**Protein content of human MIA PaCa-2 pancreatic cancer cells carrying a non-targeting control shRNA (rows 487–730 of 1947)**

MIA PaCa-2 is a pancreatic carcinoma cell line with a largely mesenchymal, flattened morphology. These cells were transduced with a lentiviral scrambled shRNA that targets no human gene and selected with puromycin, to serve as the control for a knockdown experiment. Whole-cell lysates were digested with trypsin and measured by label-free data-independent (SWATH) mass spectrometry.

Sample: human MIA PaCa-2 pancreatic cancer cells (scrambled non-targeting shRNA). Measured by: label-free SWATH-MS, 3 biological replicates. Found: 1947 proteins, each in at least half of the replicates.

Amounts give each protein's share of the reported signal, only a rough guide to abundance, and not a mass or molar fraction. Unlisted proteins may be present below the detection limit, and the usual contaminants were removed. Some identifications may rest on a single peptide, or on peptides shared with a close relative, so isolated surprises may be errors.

rank	symbol	description	abundance (%)
487	RPL11	Large ribosomal subunit protein uL5	0.031
488	CYCS	Cytochrome c	0.031
489	AP2B1	AP-2 complex subunit beta	0.031
490	MAT2A	S-adenosylmethionine synthase isoform type-2	0.031
491	RSL1D1	Ribosomal L1 domain-containing protein 1	0.031
492	RPL35A	Large ribosomal subunit protein eL33	0.031
493	NARS1	Asparagine--tRNA ligase, cytoplasmic	0.031
494	NQO1	NAD(P)H dehydrogenase [quinone] 1	0.031
495	FXR1	RNA-binding protein FXR1	0.03
496	PSMC2	26S proteasome regulatory subunit 7	0.03
497	SNRPN	Small nuclear ribonucleoprotein-associated protein N	0.03
498	MT-CO2	Cytochrome c oxidase subunit 2	0.03
499	PRDX4	Peroxiredoxin-4	0.03
500	MCM2	DNA replication licensing factor MCM2	0.03
501	RPS23	Small ribosomal subunit protein uS12	0.029
502	GCN1	Stalled ribosome sensor GCN1	0.029
503	CAPZB	F-actin-capping protein subunit beta	0.029
504	HNRNPL	Heterogeneous nuclear ribonucleoprotein L	0.029
505	COX5B	Cytochrome c oxidase subunit 5B, mitochondrial	0.029
506	HNRNPA0	Heterogeneous nuclear ribonucleoprotein A0	0.029
507	U2AF2	Splicing factor U2AF 65 kDa subunit	0.029
508	MYL12A	Myosin regulatory light chain 12A	0.029
509	SLC3A2	Amino acid transporter heavy chain SLC3A2	0.029
510	DEK	Protein DEK	0.029
511	LAMP2	Lysosome-associated membrane glycoprotein 2	0.029
512	IDH1	Isocitrate dehydrogenase [NADP] cytoplasmic	0.029
513	COTL1	Coactosin-like protein	0.029
514	CAPG	Macrophage-capping protein	0.029
515	MT1B	Metallothionein-1B	0.029
516	PGRMC1	Membrane-associated progesterone receptor component 1	0.029
517	YWHAH	14-3-3 protein eta	0.029
518	ARF3	ADP-ribosylation factor 3	0.028
519	HLA-A	HLA class I histocompatibility antigen, A alpha chain	0.028
520	TXNDC17	Thioredoxin domain-containing protein 17	0.028
521	CCAR2	Cell cycle and apoptosis regulator protein 2	0.028
522	EIF3E	Eukaryotic translation initiation factor 3 subunit E	0.028
523	DFFA	DNA fragmentation factor subunit alpha	0.028
524	MVP	Major vault protein	0.028
525	ACOT9	Acyl-coenzyme A thioesterase 9, mitochondrial	0.027
526	ERP29	Endoplasmic reticulum resident protein 29	0.027
527	ATP5PD	ATP synthase peripheral stalk subunit d, mitochondrial	0.027
528	CORO1C	Coronin-1C	0.027
529	PSMB6	Proteasome subunit beta type-6	0.027
530	CUTA	Protein CutA	0.027
531	S100A13	Protein S100-A13	0.027
532	SNRPD3	Small nuclear ribonucleoprotein Sm D3	0.027
533	PDAP1	28 kDa heat- and acid-stable phosphoprotein	0.027
534	EIF3F	Eukaryotic translation initiation factor 3 subunit F	0.027
535	H2AZ2	Histone H2A.V	0.027
536	NT5E	5'-nucleotidase	0.027
537	DBI	Acyl-CoA-binding protein	0.027
538	DDOST	Dolichyl-diphosphooligosaccharide--protein glycosyltransferase 48 kDa subunit	0.027
539	MCM5	DNA replication licensing factor MCM5	0.027
540	DHX15	ATP-dependent RNA helicase DHX15	0.027
541	SNRPD2	Small nuclear ribonucleoprotein Sm D2	0.027
542	ARF4	ADP-ribosylation factor 4	0.026
543	UBE2NL	Putative ubiquitin-conjugating enzyme E2 N-like	0.026
544	H2AZ1	Histone H2A.Z	0.026
545	APRT	Adenine phosphoribosyltransferase	0.026
546	IARS1	Isoleucine--tRNA ligase, cytoplasmic	0.026
547	PSMD1	26S proteasome non-ATPase regulatory subunit 1	0.026
548	NOLC1	Nucleolar and coiled-body phosphoprotein 1	0.026
549	CRYZ	Quinone oxidoreductase	0.026
550	RBM14	RNA-binding protein 14	0.026
551	UBE2V1	Ubiquitin-conjugating enzyme E2 variant 1	0.026
552	WDR1	WD repeat-containing protein 1	0.026
553	HLA-B	HLA class I histocompatibility antigen, B alpha chain	0.026
554	RAB27B	Ras-related protein Rab-27B	0.026
555	MCM6	DNA replication licensing factor MCM6	0.026
556	CS	Citrate synthase, mitochondrial	0.026
557	ST13P5	Putative protein FAM10A5	0.026
558	ANXA11	Annexin A11	0.026
559	HNRNPF	Heterogeneous nuclear ribonucleoprotein F	0.025
560	PSMB7	Proteasome subunit beta type-7	0.025
561	PCBD1	Pterin-4-alpha-carbinolamine dehydratase	0.025
562	SRP14	Signal recognition particle 14 kDa protein	0.025
563	HEXB	Beta-hexosaminidase subunit beta	0.025
564	PRPF19	Pre-mRNA-processing factor 19	0.025
565	CDV3	Protein CDV3 homolog	0.025
566	BSG	Basigin	0.025
567	FBL	rRNA 2'-O-methyltransferase fibrillarin	0.025
568	ELAVL1	ELAV-like protein 1	0.024
569	AIFM1	Apoptosis-inducing factor 1, mitochondrial	0.024
570	SNX3	Sorting nexin-3	0.024
571	PPP1CA	Serine/threonine-protein phosphatase PP1-alpha catalytic subunit	0.024
572	PSMB2	Proteasome subunit beta type-2	0.024
573	MYL12B	Myosin regulatory light chain 12B	0.024
574	RPL28	Large ribosomal subunit protein eL28	0.024
575	EIF4A3	Eukaryotic initiation factor 4A-III	0.024
576	MAT2B	Methionine adenosyltransferase 2 subunit beta	0.024
577	TOP1	DNA topoisomerase 1	0.024
578	RPS27	Small ribosomal subunit protein eS27	0.024
579	RPS27L	Ribosomal protein eS27-like	0.024
580	CSTB	Cystatin-B	0.024
581	NUDC	Nuclear migration protein nudC	0.024
582	PSMC3	26S proteasome regulatory subunit 6A	0.024
583	CBX3	Chromobox protein homolog 3	0.024
584	COX4I1	Cytochrome c oxidase subunit 4 isoform 1, mitochondrial	0.024
585	ARF5	ADP-ribosylation factor 5	0.024
586	PPM1G	Protein phosphatase 1G	0.023
587	ATP5PF	ATP synthase peripheral stalk subunit F6, mitochondrial	0.023
588	DTYMK	Thymidylate kinase	0.023
589	SUPT16H	FACT complex subunit SPT16	0.023
590	SRSF9	Serine/arginine-rich splicing factor 9	0.023
591	TMX1	Thioredoxin-related transmembrane protein 1	0.023
592	MCM4	DNA replication licensing factor MCM4	0.023
593	PSMC1	26S proteasome regulatory subunit 4	0.023
594	SERPINB6	Serpin B6	0.023
595	VARS1	Valine--tRNA ligase	0.022
596	LTA4H	Leukotriene A-4 hydrolase	0.022
597	PMPCB	Mitochondrial-processing peptidase subunit beta	0.022
598	HDGF	Hepatoma-derived growth factor	0.022
599	SRSF11	Serine/arginine-rich splicing factor 11	0.022
600	RPN2	Dolichyl-diphosphooligosaccharide--protein glycosyltransferase subunit 2	0.022
601	HPCAL1	Hippocalcin-like protein 1	0.022
602	PLS3	Plastin-3	0.022
603	APMAP	Adipocyte plasma membrane-associated protein	0.022
604	RAB5C	Ras-related protein Rab-5C	0.022
605	PAICS	Bifunctional phosphoribosylaminoimidazole carboxylase/phosphoribosylaminoimidazole succinocarboxamide synthetase	0.022
606	SNX2	Sorting nexin-2	0.022
607	PSMB4	Proteasome subunit beta type-4	0.022
608	PDCD5	Programmed cell death protein 5	0.022
609	EIF1	Eukaryotic translation initiation factor 1	0.022
610	PYGL	Glycogen phosphorylase, liver form	0.022
611	GTPBP4	GTP-binding protein 4	0.022
612	UBE2V2	Ubiquitin-conjugating enzyme E2 variant 2	0.022
613	EIF2S3B	Eukaryotic translation initiation factor 2 subunit 3B	0.022
614	RPS17	Small ribosomal subunit protein eS17	0.022
615	PFDN2	Prefoldin subunit 2	0.021
616	WARS1	Tryptophan--tRNA ligase, cytoplasmic	0.021
617	ANP32E	Acidic leucine-rich nuclear phosphoprotein 32 family member E	0.021
618	BTF3	Transcription factor BTF3	0.021
619	SPTBN1	Spectrin beta chain, non-erythrocytic 1	0.021
620	EEA1	Early endosome antigen 1	0.021
621	PSMA3	Proteasome subunit alpha type-3	0.021
622	CHCHD3	MICOS complex subunit MIC19	0.021
623	PFKL	ATP-dependent 6-phosphofructokinase, liver type	0.021
624	NUCKS1	Nuclear ubiquitous casein and cyclin-dependent kinase substrate 1	0.021
625	PFKP	ATP-dependent 6-phosphofructokinase, platelet type	0.021
626	UBQLN2	Ubiquilin-2	0.021
627	TRIM28	Transcription intermediary factor 1-beta	0.021
628	PAK2	Serine/threonine-protein kinase PAK 2	0.021
629	SF3B1	Splicing factor 3B subunit 1	0.021
630	RPL36A	Large ribosomal subunit protein eL42	0.021
631	KPNA4	Importin subunit alpha-3	0.021
632	KIF5B	Kinesin-1 heavy chain	0.021
633	SUMO1	Small ubiquitin-related modifier 1	0.021
634	HK1	Hexokinase-1	0.021
635	MRPL12	Large ribosomal subunit protein bL12m	0.02
636	ME2	NAD-dependent malic enzyme, mitochondrial	0.02
637	TPT1	Translationally-controlled tumor protein	0.02
638	RAB11B	Ras-related protein Rab-11B	0.02
639	PNP	Purine nucleoside phosphorylase	0.02
640	HNRNPUL2	Heterogeneous nuclear ribonucleoprotein U-like protein 2	0.02
641	UQCRFS1	Cytochrome b-c1 complex subunit Rieske, mitochondrial	0.02
642	DDX47	Probable ATP-dependent RNA helicase DDX47	0.02
643	ATAD3A	ATPase family AAA domain-containing protein 3A	0.02
644	PAFAH1B2	Platelet-activating factor acetylhydrolase IB subunit alpha2	0.02
645	SAFB2	Scaffold attachment factor B2	0.02
646	ALDH7A1	Alpha-aminoadipic semialdehyde dehydrogenase	0.02
647	GEMIN5	Gem-associated protein 5	0.019
648	PSMC6	26S proteasome regulatory subunit 10B	0.019
649	RAB2B	Ras-related protein Rab-2B	0.019
650	ALDH3A2	Aldehyde dehydrogenase family 3 member A2	0.019
651	ANP32B	Acidic leucine-rich nuclear phosphoprotein 32 family member B	0.019
652	FKBP1A	Peptidyl-prolyl cis-trans isomerase FKBP1A	0.019
653	PSMC4	26S proteasome regulatory subunit 6B	0.019
654	FEN1	Flap endonuclease 1	0.019
655	ARCN1	Coatomer subunit delta	0.019
656	SNRPA1	U2 small nuclear ribonucleoprotein A'	0.019
657	RPL36AL	Ribosomal protein eL42-like	0.019
658	PPP1CC	Serine/threonine-protein phosphatase PP1-gamma catalytic subunit	0.019
659	ESYT1	Extended synaptotagmin-1	0.019
660	EWSR1	RNA-binding protein EWS	0.019
661	FAF2	FAS-associated factor 2	0.018
662	USP14	Ubiquitin carboxyl-terminal hydrolase 14	0.018
663	SRM	Spermidine synthase	0.018
664	ARHGDIA	Rho GDP-dissociation inhibitor 1	0.018
665	TMEM109	Voltage-gated monoatomic cation channel TMEM109	0.018
666	SNRPD1	Small nuclear ribonucleoprotein Sm D1	0.018
667	PFDN6	Prefoldin subunit 6	0.018
668	PBDC1	Protein PBDC1	0.018
669	ATP1B3	Sodium/potassium-transporting ATPase subunit beta-3	0.018
670	RCC2	Protein RCC2	0.018
671	PSME2	Proteasome activator complex subunit 2	0.018
672	THRAP3	Thyroid hormone receptor-associated protein 3	0.018
673	LMAN2	Vesicular integral-membrane protein VIP36	0.018
674	NDUFAF2	NADH dehydrogenase [ubiquinone] 1 alpha subcomplex assembly factor 2	0.018
675	EIF5AL1	Eukaryotic translation initiation factor 5A-1-like	0.018
676	DNAJA2	DnaJ homolog subfamily A member 2	0.018
677	RAC2	Ras-related C3 botulinum toxin substrate 2	0.018
678	ADIRF	Adipogenesis regulatory factor	0.018
679	YARS2	Tyrosine--tRNA ligase, mitochondrial	0.018
680	UQCRC2	Cytochrome b-c1 complex subunit 2, mitochondrial	0.017
681	COPG1	Coatomer subunit gamma-1	0.017
682	NSUN2	RNA cytosine C(5)-methyltransferase NSUN2	0.017
683	API5	Apoptosis inhibitor 5	0.017
684	RPS24	Small ribosomal subunit protein eS24	0.017
685	PDCD6IP	Programmed cell death 6-interacting protein	0.017
686	UBAP2L	Ubiquitin-associated protein 2-like	0.017
687	TUBB3	Tubulin beta-3 chain	0.017
688	GNB2	Guanine nucleotide-binding protein G(I)/G(S)/G(T) subunit beta-2	0.017
689	RTRAF	RNA transcription, translation and transport factor protein	0.017
690	PSMA4	Proteasome subunit alpha type-4	0.017
691	GRPEL1	GrpE protein homolog 1, mitochondrial	0.017
692	SAR1B	Small COPII coat GTPase SAR1B	0.017
693	SUCLG2	Succinate--CoA ligase [GDP-forming] subunit beta, mitochondrial	0.017
694	RAB1B	Ras-related protein Rab-1B	0.017
695	PSMB5	Proteasome subunit beta type-5	0.017
696	CTNNA1	Catenin alpha-1	0.016
697	BCAP31	B-cell receptor-associated protein 31	0.016
698	PML	Protein PML	0.016
699	H2BC3	Histone H2B type 1-B	0.016
700	ATP5F1C	ATP synthase F(1) complex subunit gamma, mitochondrial	0.016
701	ST13P4	Putative protein FAM10A4	0.016
702	SDHA	Succinate dehydrogenase [ubiquinone] flavoprotein subunit, mitochondrial	0.016
703	PGLS	6-phosphogluconolactonase	0.016
704	CNDP2	Cytosolic non-specific dipeptidase	0.016
705	DNAJB1	DnaJ homolog subfamily B member 1	0.016
706	PCMT1	Protein-L-isoaspartate(D-aspartate) O-methyltransferase	0.016
707	TXNL1	Thioredoxin-like protein 1	0.016
708	CLTB	Clathrin light chain B	0.016
709	NOP56	Nucleolar protein 56	0.016
710	CAPNS1	Calpain small subunit 1	0.016
711	CTSB	Cathepsin B	0.016
712	EIF3L	Eukaryotic translation initiation factor 3 subunit L	0.016
713	UBE2D2	Ubiquitin-conjugating enzyme E2 D2	0.016
714	VDAC3	Non-selective voltage-gated ion channel VDAC3	0.016
715	AIMP1	Aminoacyl tRNA synthase complex-interacting multifunctional protein 1	0.016
716	PDLIM7	PDZ and LIM domain protein 7	0.016
717	SRRT	Serrate RNA effector molecule homolog	0.016
718	ATXN2L	Ataxin-2-like protein	0.016
719	LMNB2	Lamin-B2	0.016
720	HP1BP3	Heterochromatin protein 1-binding protein 3	0.016
721	MRPS27	Small ribosomal subunit protein mS27	0.016
722	HYOU1	Hypoxia up-regulated protein 1	0.016
723	RAP1B	Ras-related protein Rap-1b	0.015
724	COX6B1	Cytochrome c oxidase subunit 6B1	0.015
725	SAFB	Scaffold attachment factor B1	0.015
726	EBNA1BP2	Probable rRNA-processing protein EBP2	0.015
727	UBQLN1	Ubiquilin-1	0.015
728	LMAN1	Protein ERGIC-53	0.015
729	EIF4G2	Eukaryotic translation initiation factor 4 gamma 2	0.015
730	RAP1A	Ras-related protein Rap-1A	0.015